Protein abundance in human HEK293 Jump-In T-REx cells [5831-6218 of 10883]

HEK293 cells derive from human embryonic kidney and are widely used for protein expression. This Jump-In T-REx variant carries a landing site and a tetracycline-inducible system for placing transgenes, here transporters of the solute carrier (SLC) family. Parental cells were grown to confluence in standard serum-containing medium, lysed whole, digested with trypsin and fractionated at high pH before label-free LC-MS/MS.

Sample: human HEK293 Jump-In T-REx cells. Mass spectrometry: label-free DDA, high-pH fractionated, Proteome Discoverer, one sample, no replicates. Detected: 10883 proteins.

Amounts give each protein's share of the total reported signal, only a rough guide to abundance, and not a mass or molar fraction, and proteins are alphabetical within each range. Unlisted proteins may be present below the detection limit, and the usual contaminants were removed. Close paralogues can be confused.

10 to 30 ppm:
ALKBH4 – Alpha-ketoglutarate-dependent dioxygenase alkB homolog 4
ANKRD40 – Ankyrin repeat domain-containing protein 40
ANO10 – Anoctamin-10
ARHGAP4 – Rho GTPase-activating protein 4
ARHGEF6 – Rho guanine nucleotide exchange factor 6
ARRDC1 – Arrestin domain-containing protein 1
ASAP3 – Arf-GAP with SH3 domain, ANK repeat and PH domain-containing protein 3
ATP8A1 – Phospholipid-transporting ATPase IA
C2CD2L – Phospholipid transfer protein C2CD2L
CAMKK2 – Calcium/calmodulin-dependent protein kinase kinase 2
CAPN15 – Calpain-15
CHPT1 – Cholinephosphotransferase 1
CHRAC1 – Chromatin accessibility complex protein 1
COL12A1 – Collagen alpha-1(XII) chain
COL6A2 – Collagen alpha-2(VI) chain
CTIF – CBP80/20-dependent translation initiation factor
DFFB – DNA fragmentation factor subunit beta
DGUOK – Deoxyguanosine kinase, mitochondrial
DHRS3 – Short-chain dehydrogenase/reductase 3
EI24 – Etoposide-induced protein 2.4 homolog
EMC4 – ER membrane protein complex subunit 4
EXOG – Nuclease EXOG, mitochondrial
FANCA – Fanconi anemia group A protein
GAB1 – GRB2-associated-binding protein 1
GALNT3 – Polypeptide N-acetylgalactosaminyltransferase 3
GALT – Galactose-1-phosphate uridylyltransferase
GATC – Glutamyl-tRNA(Gln) amidotransferase subunit C, mitochondrial
GJA1 – Gap junction alpha-1 protein
HOXB9 – Homeobox protein Hox-B9
IFI16 – Gamma-interferon-inducible protein 16
ING4 – Inhibitor of growth protein 4
LRR1 – Leucine-rich repeat protein 1
MANEA – Glycoprotein endo-alpha-1,2-mannosidase
MBD1 – Methyl-CpG-binding domain protein 1
METTL26 – Methyltransferase-like 26
MGAT1 – Alpha-1,3-mannosyl-glycoprotein 2-beta-N-acetylglucosaminyltransferase
MLXIP – MLX-interacting protein
MRPL35 – Large ribosomal subunit protein bL35m
MTHFSD – Methenyltetrahydrofolate synthase domain-containing protein
NCBP2AS2 – Protein NCBP2AS2
NRBF2 – Nuclear receptor-binding factor 2
PAAT – ATPase PAAT
PDCL – Phosducin-like protein
PDSS2 – All trans-polyprenyl-diphosphate synthase PDSS2
PDZD2 – PDZ domain-containing protein 2
PEDS1 – Plasmanylethanolamine desaturase 1
PHLDB3 – Pleckstrin homology-like domain family B member 3
PLGRKT – Plasminogen receptor (KT)
PNPLA8 – Calcium-independent phospholipase A2-gamma
POLL – DNA polymerase lambda
POMGNT1 – Protein O-linked-mannose beta-1,2-N-acetylglucosaminyltransferase 1
PPP4R3B – Serine/threonine-protein phosphatase 4 regulatory subunit 3B
PRMT6 – Protein arginine N-methyltransferase 6
PTS – 6-pyruvoyl tetrahydrobiopterin synthase
PYROXD1 – Pyridine nucleotide-disulfide oxidoreductase domain-containing protein 1
RBM47 – RNA-binding protein 47
RMND1 – Required for meiotic nuclear division protein 1 homolog
SCYL3 – Protein-associating with the carboxyl-terminal domain of ezrin
SHPRH – E3 ubiquitin-protein ligase SHPRH
SLC5A3 – Sodium/myo-inositol cotransporter
SNX19 – Sorting nexin-19
SRR – Serine racemase
STRADA – STE20-related kinase adapter protein alpha
TIMP1 – Metalloproteinase inhibitor 1
TMEM177 – Transmembrane protein 177
TMEM263 – Transmembrane protein 263
TNS4 – Tensin-4
TUBB4A – Tubulin beta-4A chain
TUSC1 – Tumor suppressor candidate gene 1 protein
UEVLD – Ubiquitin-conjugating enzyme E2 variant 3
VTI1A – Vesicle transport through interaction with t-SNAREs homolog 1A
WASHC2C – WASH complex subunit 2C
WDR35 – WD repeat-containing protein 35
ZCCHC7 – Zinc finger CCHC domain-containing protein 7
ZFYVE21 – Zinc finger FYVE domain-containing protein 21
ZNF770 – Zinc finger protein 770

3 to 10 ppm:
ABRAXAS1 – BRCA1-A complex subunit Abraxas 1
ACOT2 – Acyl-coenzyme A thioesterase 2, mitochondrial
ADAT3 – Probable inactive tRNA-specific adenosine deaminase-like protein 3
ADCY3 – Adenylate cyclase type 3
ADCY6 – Adenylate cyclase type 6
ADCY9 – Adenylate cyclase type 9
ADNP2 – Activity-dependent neuroprotector homeobox protein 2
AMZ2 – Archaemetzincin-2
ANKIB1 – Ankyrin repeat and IBR domain-containing protein 1
ANKRD13C – Ankyrin repeat domain-containing protein 13C
ANKS3 – Ankyrin repeat and SAM domain-containing protein 3
ANPEP – Aminopeptidase N
AP4B1 – AP-4 complex subunit beta-1
ARHGAP19 – Rho GTPase-activating protein 19
ATAT1 – Alpha-tubulin N-acetyltransferase 1
ATP10A – Phospholipid-transporting ATPase VA
ATP13A3 – Polyamine-transporting ATPase 13A3
ATP5IF1 – ATPase inhibitor, mitochondrial
ATP5MK – ATP synthase F(0) complex subunit k, mitochondrial
ATP6V0A2 – V-type proton ATPase 116 kDa subunit a 2
BACH1 – Transcription regulator protein BACH1
BBS2 – BBSome complex member BBS2
BBS7 – BBSome complex member BBS7
BCL9 – B-cell CLL/lymphoma 9 protein
BET1 – BET1 homolog
BICC1 – Protein bicaudal C homolog 1
BMP2K – BMP-2-inducible protein kinase
BRF1 – Transcription factor IIIB 90 kDa subunit
BRMS1L – Breast cancer metastasis-suppressor 1-like protein
BRPF3 – Bromodomain and PHD finger-containing protein 3
BTBD2 – BTB/POZ domain-containing protein 2
BTN2A1 – Butyrophilin subfamily 2 member A1
C12orf57 – Protein C10
C14orf119 – Uncharacterized protein C14orf119
C1orf50 – Uncharacterized protein C1orf50
C3orf38 – Uncharacterized protein C3orf38
C4A – Complement C4-A
C7orf25 – UPF0415 protein C7orf25
CA13 – Carbonic anhydrase 13
CASP8AP2 – CASP8-associated protein 2
CCDC117 – Coiled-coil domain-containing protein 117
CCDC9B – Coiled-coil domain-containing protein 9B
CCNL2 – Cyclin-L2
CCNT2 – Cyclin-T2
CDC42EP4 – Cdc42 effector protein 4
CDCA3 – Cell division cycle-associated protein 3
CDCA7 – Cell division cycle-associated protein 7
CDK19 – Cyclin-dependent kinase 19
CDK8 – Cyclin-dependent kinase 8
CDS2 – Phosphatidate cytidylyltransferase 2
CEBPB – CCAAT/enhancer-binding protein beta
CENPN – Centromere protein N
CERS5 – Ceramide synthase 5
CIR1 – Corepressor interacting with RBPJ 1
CLCN5 – H(+)/Cl(-) exchange transporter 5
CLK1 – Dual specificity protein kinase CLK1
CLTCL1 – Clathrin heavy chain 2
CNNM4 – Metal transporter CNNM4
COA1 – Cytochrome c oxidase assembly factor 1 homolog
CORO1A – Coronin-1A
CPAP – Centrosomal P4.1-associated protein
CPNE2 – Copine-2
CRACD – Capping protein-inhibiting regulator of actin dynamics
CREG1 – Protein CREG1
CRTC2 – CREB-regulated transcription coactivator 2
CTSH – Pro-cathepsin H
CTU1 – Cytoplasmic tRNA 2-thiolation protein 1
CWC15 – Spliceosome-associated protein CWC15 homolog
CWC25 – Pre-mRNA-splicing factor CWC25 homolog
CYLD – Ubiquitin carboxyl-terminal hydrolase CYLD
DAB2 – Disabled homolog 2
DAB2IP – Disabled homolog 2-interacting protein
DACH1 – Dachshund homolog 1
DAPK3 – Death-associated protein kinase 3
DCTN5 – Dynactin subunit 5
DDX19A – ATP-dependent RNA helicase DDX19A
DGAT1 – Diacylglycerol O-acyltransferase 1
DGKH – Diacylglycerol kinase eta
DLC1 – Rho GTPase-activating protein 7
DMAC1 – Distal membrane-arm assembly complex protein 1
DMWD – Dystrophia myotonica WD repeat-containing protein
DNAAF2 – Protein kintoun
DNAJC5 – DnaJ homolog subfamily C member 5
DNM1 – Dynamin-1
DPP7 – Dipeptidyl peptidase 2
DPYD – Dihydropyrimidine dehydrogenase [NADP(+)]
DPYSL4 – Dihydropyrimidinase-related protein 4
DVL1 – Segment polarity protein dishevelled homolog DVL-1
DYSF – Dysferlin
EAPP – E2F-associated phosphoprotein
ECM1 – Extracellular matrix protein 1
EFR3B – Protein EFR3 homolog B
EHD3 – EH domain-containing protein 3
EMC6 – ER membrane protein complex subunit 6
ENG – Endoglin
ENGASE – Cytosolic endo-beta-N-acetylglucosaminidase
EPN2 – Epsin-2
FAM185A – Protein FAM185A
FAM210A – Protein FAM210A
FAM234A – Protein FAM234A
FAM76B – Protein FAM76B
FAM83G – Protein FAM83G
FBN2 – Fibrillin-2
FBRS – Probable fibrosin-1
FBXL12 – F-box/LRR-repeat protein 12
FBXO38 – F-box only protein 38
FBXO4 – F-box only protein 4
FBXW8 – F-box/WD repeat-containing protein 8
FLVCR1 – Choline/ethanolamine transporter FLVCR1
FPGS – Folylpolyglutamate synthase, mitochondrial
FRMD6 – FERM domain-containing protein 6
FYN – Tyrosine-protein kinase Fyn
GABPB1 – GA-binding protein subunit beta-1
GCHFR – GTP cyclohydrolase 1 feedback regulatory protein
GET4 – Golgi to ER traffic protein 4 homolog
GGT7 – Glutathione hydrolase 7
GLMP – Glycosylated lysosomal membrane protein
GMEB1 – Glucocorticoid modulatory element-binding protein 1
GNB5 – Guanine nucleotide-binding protein subunit beta-5
GNG2 – Guanine nucleotide-binding protein G(I)/G(S)/G(O) subunit gamma-2
GPAA1 – GPI-anchor transamidase component GPAA1
GPAT3 – Glycerol-3-phosphate acyltransferase 3
GPC1 – Glypican-1
GRAMD4 – GRAM domain-containing protein 4
GREB1L – GREB1-like protein
H2AC25 – Histone H2A type 3
HACE1 – E3 ubiquitin-protein ligase HACE1
HASPIN – Serine/threonine-protein kinase haspin
HIVEP1 – Zinc finger protein 40
HSPG2 – Basement membrane-specific heparan sulfate proteoglycan core protein
IFT122 – Intraflagellar transport protein 122 homolog
ILRUN – Protein ILRUN
IMPA2 – Inositol monophosphatase 2
INTS10 – Integrator complex subunit 10
ISCA2 – Iron-sulfur cluster assembly 2 homolog, mitochondrial
ISCU – Iron-sulfur cluster assembly enzyme ISCU
ISL2 – Insulin gene enhancer protein ISL-2
ITGB5 – Integrin beta-5
ITPKA – Inositol-trisphosphate 3-kinase A
KAT2B – Histone acetyltransferase KAT2B
KATNAL1 – Katanin p60 ATPase-containing subunit A-like 1
KBTBD11 – Kelch repeat and BTB domain-containing protein 11
KBTBD4 – Kelch repeat and BTB domain-containing protein 4
KIAA1143 – Uncharacterized protein KIAA1143
KLF16 – Krueppel-like factor 16
KLHL12 – Kelch-like protein 12
KLHL26 – Kelch-like protein 26
LAGE3 – EKC/KEOPS complex subunit LAGE3
LIME1 – Lck-interacting transmembrane adapter 1
LRCH4 – Leucine-rich repeat and calponin homology domain-containing protein 4
LRFN1 – Leucine-rich repeat and fibronectin type III domain-containing protein 1
LRRC8C – Volume-regulated anion channel subunit LRRC8C
LRRC8E – Volume-regulated anion channel subunit LRRC8E
MAP1A – Microtubule-associated protein 1A
MAP2 – Microtubule-associated protein 2
MAPKBP1 – Mitogen-activated protein kinase-binding protein 1
MBTPS1 – Membrane-bound transcription factor site-1 protease
MCAM – Cell surface glycoprotein MUC18
MCFD2 – Multiple coagulation factor deficiency protein 2
MED26 – Mediator of RNA polymerase II transcription subunit 26
MEF2A – Myocyte-specific enhancer factor 2A
METTL15 – 12S rRNA N(4)-cytidine methyltransferase METTL15
MIB2 – E3 ubiquitin-protein ligase MIB2
MIS12 – Protein MIS12 homolog
MKNK1 – MAP kinase-interacting serine/threonine-protein kinase 1
MLLT3 – Protein AF-9
MLPH – Melanophilin
MOCS2 – Molybdopterin synthase catalytic subunit
MRPL34 – Large ribosomal subunit protein bL34m
MRPL42 – Large ribosomal subunit protein mL42
MSL1 – Male-specific lethal 1 homolog
MSMO1 – Methylsterol monooxygenase 1
MSRB2 – Methionine-R-sulfoxide reductase B2, mitochondrial
MT-ATP6 – ATP synthase F(0) complex subunit a
MTRF1L – Peptide chain release factor 1-like, mitochondrial
MYOM2 – Myomesin-2
MYSM1 – Deubiquitinase MYSM1
NEO1 – Neogenin
NFATC1 – Nuclear factor of activated T-cells, cytoplasmic 1
NFATC4 – Nuclear factor of activated T-cells, cytoplasmic 4
NGLY1 – Peptide-N(4)-(N-acetyl-beta-glucosaminyl)asparagine amidase
NKIRAS2 – NF-kappa-B inhibitor-interacting Ras-like protein 2
NLRP2 – NACHT, LRR and PYD domains-containing protein 2
NR2C2AP – Nuclear receptor 2C2-associated protein
NT5DC3 – 5'-nucleotidase domain-containing protein 3
NTHL1 – Endonuclease III-like protein 1
OPLAH – 5-oxoprolinase
P4HTM – Transmembrane prolyl 4-hydroxylase
PAG1 – Phosphoprotein associated with glycosphingolipid-enriched microdomains 1
PARD6B – Partitioning defective 6 homolog beta
PCED1B – PC-esterase domain-containing protein 1B
PCGF1 – Polycomb group RING finger protein 1
PGGT1B – Geranylgeranyl transferase type-1 subunit beta
PICK1 – PRKCA-binding protein
PIK3R3 – Phosphatidylinositol 3-kinase regulatory subunit gamma
PLCD3 – 1-phosphatidylinositol 4,5-bisphosphate phosphodiesterase delta-3
PLPP3 – Phospholipid phosphatase 3
PLPP6 – Polyisoprenoid diphosphate/phosphate phosphohydrolase PLPP6
PMM1 – Phosphomannomutase 1
POLR3H – DNA-directed RNA polymerase III subunit RPC8
POM121 – Nuclear envelope pore membrane protein POM 121
POMK – Protein O-mannose kinase
POU3F2 – POU domain, class 3, transcription factor 2
PPP2R3A – Serine/threonine-protein phosphatase 2A regulatory subunit B'' subunit alpha
PPTC7 – Protein phosphatase PTC7 homolog
PRKCQ – Protein kinase C theta type
PROS1 – Vitamin K-dependent protein S
PRR36 – Proline-rich protein 36
PRRG1 – Transmembrane gamma-carboxyglutamic acid protein 1
PTDSS1 – Phosphatidylserine synthase 1
PUDP – Pseudouridine-5'-phosphatase
PUS3 – tRNA pseudouridine(38/39) synthase
PXDN – Peroxidasin homolog
R3HCC1L – Coiled-coil domain-containing protein R3HCC1L
R3HDM1 – R3H domain-containing protein 1
RAB3B – Ras-related protein Rab-3B
RAD54B – DNA repair and recombination protein RAD54B
RAD54L – DNA repair and recombination protein RAD54-like
RASA2 – Ras GTPase-activating protein 2
RBFA – Putative ribosome-binding factor A, mitochondrial
RBIS – Ribosomal biogenesis factor
RBM41 – RNA-binding protein 41
RBP7 – Retinoid-binding protein 7
RERE – Arginine-glutamic acid dipeptide repeats protein
RETREG2 – Reticulophagy regulator 2
RHBDF2 – Inactive rhomboid protein 2
RNF10 – E3 ubiquitin-protein ligase RNF10
RNF185 – E3 ubiquitin-protein ligase RNF185
RNPC3 – RNA-binding region-containing protein 3
ROR2 – Tyrosine-protein kinase transmembrane receptor ROR2
RP9 – Retinitis pigmentosa 9 protein
SBNO2 – Protein strawberry notch homolog 2
SCAMP4 – Secretory carrier-associated membrane protein 4
SEC22A – Vesicle-trafficking protein SEC22a
SEC61A2 – Protein transport protein Sec61 subunit alpha isoform 2
SEMA4C – Semaphorin-4C
SETD5 – Histone-lysine N-methyltransferase SETD5
SFMBT1 – Scm-like with four MBT domains protein 1
SGK3 – Serine/threonine-protein kinase Sgk3
SHARPIN – Sharpin
SHB – SH2 domain-containing adapter protein B
SIMC1 – SUMO-interacting motif-containing protein 1
SIPA1L2 – Signal-induced proliferation-associated 1-like protein 2
SIVA1 – Apoptosis regulatory protein Siva
SKA1 – SKA complex subunit 1
SLC12A6 – Solute carrier family 12 member 6
SLC12A9 – Solute carrier family 12 member 9
SLC17A5 – Sialin
SLC37A4 – Glucose-6-phosphate exchanger SLC37A4
SLF2 – SMC5-SMC6 complex localization factor protein 2
SMAD1 – Mothers against decapentaplegic homolog 1
SMAD3 – Mothers against decapentaplegic homolog 3
SMIM20 – Small integral membrane protein 20
SORBS2 – Sorbin and SH3 domain-containing protein 2
SOWAHD – Ankyrin repeat domain-containing protein SOWAHD
SPINDOC – Spindlin interactor and repressor of chromatin-binding protein
SPIRE1 – Protein spire homolog 1
STIL – SCL-interrupting locus protein
SYNE3 – Nesprin-3
TAF5L – TAF5-like RNA polymerase II p300/CBP-associated factor-associated factor 65 kDa subunit 5L
TBC1D22B – TBC1 domain family member 22B
TCEAL1 – Transcription elongation factor A protein-like 1
TCF3 – Transcription factor E2-alpha
TCF7L2 – Transcription factor 7-like 2
TDP2 – Tyrosyl-DNA phosphodiesterase 2
TECPR2 – Tectonin beta-propeller repeat-containing protein 2
TEDC1 – Tubulin epsilon and delta complex protein 1
TEX2 – Testis-expressed protein 2
TEX30 – Testis-expressed protein 30
TFAP4 – Transcription factor AP-4
THAP12 – 52 kDa repressor of the inhibitor of the protein kinase
THEM4 – Acyl-coenzyme A thioesterase THEM4
TIMM10 – Mitochondrial import inner membrane translocase subunit Tim10
TIMM17B – Mitochondrial import inner membrane translocase subunit Tim17-B
TMEM106B – Transmembrane protein 106B
TMEM201 – Transmembrane protein 201
TMEM223 – Transmembrane protein 223
TMEM59 – Transmembrane protein 59
TMSB10 – Thymosin beta-10
TNFAIP2 – Tumor necrosis factor alpha-induced protein 2
TPBG – Trophoblast glycoprotein
TRAF3 – TNF receptor-associated factor 3
TRAF3IP2 – E3 ubiquitin ligase TRAF3IP2
TRIM29 – Tripartite motif-containing protein 29
TRMT61B – tRNA (adenine(58)-N(1))-methyltransferase, mitochondrial
TRPM4 – Transient receptor potential cation channel subfamily M member 4
TRUB2 – Pseudouridylate synthase TRUB2, mitochondrial
TSEN15 – tRNA-splicing endonuclease subunit Sen15
TSPAN13 – Tetraspanin-13
TTC3 – E3 ubiquitin-protein ligase TTC3
TTC39A – Tetratricopeptide repeat protein 39A
UBIAD1 – UbiA prenyltransferase domain-containing protein 1
UBN1 – Ubinuclein-1
UQCC1 – Ubiquinol-cytochrome c reductase complex assembly factor 1
UQCC2 – Ubiquinol-cytochrome c reductase complex assembly factor 2
VLDLR – Very low-density lipoprotein receptor
WASHC3 – WASH complex subunit 3
WDR24 – GATOR2 complex protein WDR24
WLS – Protein wntless homolog
XXYLT1 – Xyloside xylosyltransferase 1
YBEY – Endoribonuclease YbeY
ZCCHC2 – Zinc finger CCHC domain-containing protein 2
ZCRB1 – Zinc finger CCHC-type and RNA-binding motif-containing protein 1
ZDHHC17 – Palmitoyltransferase ZDHHC17
ZDHHC20 – Palmitoyltransferase ZDHHC20
ZEB2 – Zinc finger E-box-binding homeobox 2
ZFAND1 – AN1-type zinc finger protein 1
ZFHX4 – Zinc finger homeobox protein 4
ZFYVE9 – Zinc finger FYVE domain-containing protein 9
ZKSCAN4 – Zinc finger protein with KRAB and SCAN domains 4
ZNF143 – Zinc finger protein 143
ZNF691 – Zinc finger protein 691